## SAOUHSC_01258 DUF3388 domain-containing protein in Staphylococcus aureus

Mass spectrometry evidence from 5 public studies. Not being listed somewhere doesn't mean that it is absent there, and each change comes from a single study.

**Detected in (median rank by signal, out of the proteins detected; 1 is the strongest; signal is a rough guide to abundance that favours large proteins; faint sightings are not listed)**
* cultured cells; #910 of 1600 (3 studies, 780 to 1100)

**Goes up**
* A549 cell infection environment vs TSB medium [ciprofloxacin-resistant Staphylococcus aureus (strain NCTC 8325 background)]: 2.4-fold (n=3)
* A549 cell infection environment vs TSB medium [ciprofloxacin-sensitive Staphylococcus aureus (strain NCTC 8325 background)]: 1.5-fold (n=3)
* monensin-resistant mutant 3 vs susceptible parent strain [Staphylococcus aureus USA300 JE2 strains grown in Mueller-Hinton broth]: 1.3-fold (n=2)